## Nemp1 (Nuclear envelope integral membrane protein 1) in Mus musculus

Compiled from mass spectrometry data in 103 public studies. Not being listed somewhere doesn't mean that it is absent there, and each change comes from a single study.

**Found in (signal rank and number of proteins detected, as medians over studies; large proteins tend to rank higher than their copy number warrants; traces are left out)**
naive CD4+ T cells | rank 880 of 4200 (2 studies, 800 to 960)
hepatoma cells | rank 1600 of 8600 (1 study)
naive CD8+ T cells | rank 1600 of 4700 (2 studies, 1500 to 1800)
activated CD4+ T cells | rank 1900 of 4600 (2 studies, 1600 to 2100)
round spermatids | rank 2600 of 7000 (1 study)
mini-oocytes | rank 2500 of 6000 (1 study)
CD4+ T cells | rank 2800 of 7200 (4 studies, 2600 to 3300)
E0771 cells | rank 2700 of 6000 (1 study)
spermatocytes | rank 3000 of 7000 (1 study)
lymph node T cells | rank 3000 of 7000 (1 study)
thymus | rank 3200 of 7900 (2 studies, 3100 to 3300)
bone marrow-derived macrophages | rank 3100 of 7200 (2 studies, 1300 to 4900)
spermatogonia | rank 2800 of 5900 (2 studies, 2100 to 3600)
bone marrow neutrophils | rank 2300 of 3700 (2 studies, 2200 to 2300)
cardiomyocytes | rank 2800 of 5500 (1 study)
MH22a cells | rank 3000 of 6300 (1 study)
hematopoietic progenitor cells | rank 3100 of 6600 (1 study)
inhibitory forebrain neurons | rank 2400 of 3800 (1 study)
brain endothelial cells | rank 2600 of 4300 (2 studies, 1900 to 3200)
splenic red pulp macrophages | rank 3100 of 6400 (1 study)
cortical astrocytes | rank 3200 of 6500 (1 study)
Paneth cells (Mus musculus with Salmonella enterica) | rank 2700 of 4600 (1 study)
N9 microglia | rank 3200 of 6300 (1 study)
gastric epithelial cells | rank 2700 of 4400 (1 study)
spinal cord macrophages | rank 3800 of 8400 (1 study)
thoracic aorta | rank 3700 of 7900 (1 study)
NSC-34 cells | rank 3300 of 6300 (1 study)
LLC cells | rank 3100 of 5500 (1 study)
MII oocytes | rank 3100 of 5200 (2 studies, 2900 to 3200)
Paneth cells | rank 2900 of 4600 (1 study)
spleen B cells | rank 3300 of 5900 (2 studies, 3200 to 3500)
microglia | rank 3700 of 7200 (4 studies, 2900 to 4800)
CD8+ T cells | rank 3600 of 6700 (6 studies, 1400 to 4700)
γδT17 cells | rank 3400 of 6100 (1 study)
T cells | rank 3500 of 6100 (3 studies, 2000 to 3700)
spinal cord stem cell cultures | rank 4100 of 7700 (1 study)
heart left ventricle | rank 3400 of 5100 (1 study)
stomach | rank 4200 of 7700 (3 studies, 4100 to 5600)
BMA3.1A7 cells | rank 3600 of 5500 (1 study)
Th2 cells | rank 4100 of 7200 (2 studies, 3800 to 4500)
IMG microglial cells | rank 4400 of 7700 (2 studies, 3700 to 5000)
embryonic fibroblasts | rank 4400 of 7600 (4 studies, 4100 to 4900)
colon epithelium (Mus musculus with Citrobacter rodentium) | rank 4000 of 6300 (1 study)
B cells | rank 3900 of 6000 (1 study)
J774A.1 cells | rank 4000 of 5900 (1 study)
NIH-3T3 cells | rank 4200 of 6800 (1 study)
colon epithelial cells | rank 4200 of 6800 (3 studies, 3200 to 4400)
Hepa 1-6 cells | rank 4600 of 7800 (1 study)
intestinal epithelial cells | rank 4500 of 7300 (1 study)
embryonic stem cells | rank 4300 of 6800 (6 studies, 3300 to 4800)
testis | rank 4900 of 8600 (1 study)
ovary | rank 4100 of 5900 (1 study)
peritoneal macrophages | rank 4400 of 6800 (1 study)
immortalized bone marrow-derived macrophages | rank 4300 of 6300 (1 study)
RAW264.7 cells | rank 4300 of 6200 (1 study)
podocytes | rank 4800 of 7400 (1 study)
BV-2 cells | rank 5100 of 8100 (1 study)
pancreas | rank 5100 of 7900 (1 study)
lung | rank 5400 of 8800 (2 studies, 5300 to 5400)
spleen | rank 5200 of 8100 (5 studies, 3800 to 5800)
activated B cells | rank 5100 of 7800 (2 studies, 4900 to 5300)
forebrain | rank 5200 of 7600 (1 study)
fibroblasts | rank 5300 of 7900 (1 study)
somites | rank 5300 of 7800 (1 study)
anterior presomitic mesoderm | rank 5400 of 7800 (1 study)
visceral adipose tissue | rank 5900 of 8700 (1 study)
pancreatic islets | rank 5800 of 8500 (2 studies, 5700 to 5900)
colon | rank 6000 of 8800 (3 studies, 3400 to 6100)
glomeruli | rank 6600 of 9700 (1 study)

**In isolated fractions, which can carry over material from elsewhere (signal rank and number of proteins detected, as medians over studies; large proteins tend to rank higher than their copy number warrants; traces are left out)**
bone marrow, membranes | rank 2600 of 8900 (1 study)

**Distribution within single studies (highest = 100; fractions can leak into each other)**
microglia 100, BV-2 cells 12, cultured microglia 8

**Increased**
single pre-implantation mouse embryos | mTOR inhibitor (5 days) vs normal E4.5 | 2x (n=4)
CD8 T cells from spleen of mice | Ant2 knockout vs wild type | quantified only in Ant2 knockout (n=5)
in vitro activated cytotoxic T lymphocytes from mouse, maintained in IL-2 | Usp30 knockout vs wild type, IL-2 maintained | 2.3x (n=4)
mouse embryonic fibroblasts and early iPSC colonies during reprogramming with Yamanaka factors | CYLD-deficient vs wild-type, day 3 of reprogramming | 3.4x (n=3)
mouse embryonic fibroblasts and early iPSC colonies during reprogramming with Yamanaka factors | CYLD-deficient vs wild-type, day 4 of reprogramming | 1.9x (n=3)
sorted male germ cells from mouse testis | zygotene vs leptotene spermatocytes | 2.2x (n=3)
sorted male germ cells from mouse testis | early pachytene vs zygotene spermatocytes | 2x (n=3)

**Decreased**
splenic CD23+ B cells from mice, purified and stimulated in vitro | TLR9 ligand added vs none, in wild-type B cells stimulated with anti-IgM and anti-CD40 | 1.6x (n=4)
splenic CD23+ B cells from mice, purified and stimulated in vitro | TLR9 ligand added vs none, in Rock1 knockout B cells stimulated with anti-IgM and anti-CD40 | 1.8x (n=4)
B cells purified from lymph nodes of adult C57BL/6 mice | anti-CD40 + IL-4 (40 h) vs naive | 6.4x (n=3)
B cells purified from lymph nodes of adult C57BL/6 mice | anti-IgM + IL-4 (40 h) vs naive | 2.2x (n=3)
primary CD4+ T cells from mice transduced with a Foxk1 vector vs primary CD4+ T cells from mice transduced with an empty vector | FOXK1 overexpression vs empty vector, both activated with CD3/CD28 for 24 h | 1.5x (n=4)
CD8+ T cells from wild-type mice | CD3/CD28 stimulation for 48 h vs not stimulated, Foxk1 knockout | 1.6x (n=4)
mouse embryonic fibroblasts and early iPSC colonies during reprogramming with Yamanaka factors | day 3 vs day 0 of reprogramming, wild-type | 4x (n=3)
mouse embryonic stem cells (E14TG2a) differentiated towards epiblast-like cells | 48 h of epiblast-like cell induction vs untreated | 2.2x (n=4)
mouse embryonic stem cells (E14TG2a) differentiated towards epiblast-like cells | 72 h of epiblast-like cell induction vs untreated | 1.7x (n=4)
cytoplasmic fraction of livers from 3-month-old C57BL/6 mice | p62 T352A knock-in vs p62 wild type, both with hepatocyte Atg7 knockout | 3.4x
oocytes isolated from mouse ovaries | postnatal day 5 vs day 2 | quantified only in P2 (n=6)
superior mesenteric artery of 14-week-old mice | smooth muscle-specific LRP1 knockout vs wild type | 2.8x (n=4)

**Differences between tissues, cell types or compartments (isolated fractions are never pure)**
extracellular vesicles from mouse 4T1 breast cancer cells | MoVes vs small EVs | 4.8x higher (n=3)
extracellular vesicles from mouse 4T1 breast cancer cells | MoVes vs large EVs | 6.3x higher (n=3)
Mus musculus | brain capillary fraction vs whole brain lysate | quantified only in brain capillaries (n=4)
mouse neural stem cells | nucleus vs whole cell input | 1.8x higher (n=4)